# Eukaryotic translation initiation factor 3 subunit K (AAEL006115) in Aedes aegypti [Q177J8]

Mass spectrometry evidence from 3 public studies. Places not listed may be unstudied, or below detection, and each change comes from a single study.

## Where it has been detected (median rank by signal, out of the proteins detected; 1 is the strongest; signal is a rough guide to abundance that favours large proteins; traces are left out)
  Aag-2 cells (Aedes aegypti with Chikungunya virus): rank 420 of 1300 (1 study)
  Aag-2 cells: rank 480 of 1400 (1 study)
  midgut: rank 960 of 2900 (1 study)
  embryo (Aedes aegypti with Wolbachia pipientis): rank 630 of 1000 (1 study)